Sugars and organic acids in fasting plasma of adults with overweight or obesity (HILIC negative mode)

Plasma was drawn after an overnight fast, 30 minutes before a 72-hour placebo saline infusion, from healthy adults with overweight or obesity in a glucagon infusion study. Methanol extracts were separated by hydrophilic interaction chromatography and detected by mass spectrometry in negative mode, which captures very polar acids and sugars.

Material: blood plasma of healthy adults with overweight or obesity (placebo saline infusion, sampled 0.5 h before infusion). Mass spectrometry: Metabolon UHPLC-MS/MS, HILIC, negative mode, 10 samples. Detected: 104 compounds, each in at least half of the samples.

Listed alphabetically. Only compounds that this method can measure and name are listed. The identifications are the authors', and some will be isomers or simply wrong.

metabolite	seen_in
1-Methyluric acid	9/10
2'-Deoxyuridine	6/10
2,3-Dihydroxybutyric acid	10/10
2,3-Dihydroxyisovaleric acid	10/10
2,4-Dihydroxybutyric acid	10/10
2-Aminoadipic acid	7/10
2-Hydroxybutyric acid or 2-Hydroxyisobutyric acid	10/10
2-Hydroxyglutaric acid	10/10
2-Hydroxyheptanoic acid (tentative)	10/10
2-Hydroxyisovaleric acid	10/10
2-Keto-3-deoxygluconic acid	10/10
2-Oxobutyric acid	10/10
2-Oxoglutaric acid	10/10
2-Oxooctanoic acid	10/10
3,4-Dihydroxybutyric acid	10/10
3-Hydroxy-3-methylglutaric acid	10/10
3-Hydroxybutyric acid	10/10
3-Hydroxyhippuric acid	10/10
3-Hydroxyisobutyric acid	10/10
3-Hydroxysebacic acid	7/10
3-Methylglutaconic acid	10/10
4-Hydroxy-2-oxoglutaric acid	10/10
Allantoin	10/10
alpha-Ketoglutaramate (tentative)	10/10
Arabinose	8/10
Arabitol or Xylitol	10/10
Arabonic acid or Xylonic acid	10/10
Ascorbic acid 2-sulfate	10/10
Ascorbic acid 3-sulfate (tentative)	10/10
Azelaic acid	9/10
Caffeic acid sulfate	6/10
chiro-Inositol	9/10
Decadienedioic acid	9/10
Dihydrocaffeic acid sulfate	10/10
Dihydroorotic acid	10/10
Erythritol	10/10
Erythronic acid (tentative)	10/10
Ethylmalonic acid	10/10
FA 7:1;DC (tentative)	10/10
Fructose	10/10
Fumaric acid	10/10
Galactonic acid	9/10
Gentisic acid	9/10
Gluconic acid	10/10
Glucose	10/10
Glucuronic acid	10/10
Glutaric acid	10/10
Glyceric acid	10/10
Glycerophosphoglycerol	9/10
Guanidoacetic acid	10/10
Gulonic acid (tentative)	10/10
Homocitrulline	10/10
Hydantoin-5-propionic acid	9/10
Hypotaurine	10/10
Imidazolepropionic acid	6/10
Lactic acid	10/10
Maleic acid	10/10
Maltose	10/10
Mannitol or Sorbitol	10/10
Mannonic acid (tentative)	10/10
Mannose	10/10
Methylmalonic acid	9/10
Methylsuccinic acid	10/10
myo-Inositol	10/10
N-Acetyl-beta-alanine	10/10
N-Acetylalanine	10/10
N-Acetylglutamic acid	10/10
N-Acetylglutamine	10/10
N-Acetylglycine	10/10
N-Acetylhistidine	10/10
N-Acetylserine	10/10
N-Acetyltaurine	10/10
N-delta-Acetylornithine	10/10
N-Formylanthranilic acid	8/10
N6-Acetyllysine	10/10
Orotic acid	10/10
Orotidine	10/10
p-Cresol glucuronide (tentative)	10/10
Pentonic acid (tentative)	10/10
Perfluorooctanoic acid	7/10
PG 18:0/18:1	9/10
Phenylpyruvic acid	10/10
Propionylglycine	8/10
PS 18:0/20:4	9/10
Pyruvic acid	10/10
Quinic acid	10/10
Quinolinic acid	10/10
Ribitol	10/10
Ribonic acid	10/10
Ribulonic acid or Xylulonic acid or Lyxonic acid (tentative)	9/10
S-Methylcysteine	10/10
Salicylic acid	10/10
Salicyluric acid	9/10
Sebacic acid	7/10
Sphinganine 1-phosphate	9/10
Sphingosine 1-phosphate	10/10
Suberic acid	6/10
Succinic acid	10/10
Succinimide	10/10
Threonic acid	10/10
Uracil	8/10
Vanillactic acid	6/10
Xanthine	10/10
Xylose	7/10

Detected compounds include sugars and sugar alcohols such as glucose, fructose, mannose and erythritol. The list also holds central-metabolism acids (lactate, pyruvate, succinate, 2-oxoglutarate) and the ketone body 3-hydroxybutyrate. Perfluorooctanoic acid, a persistent environmental chemical, is also detected.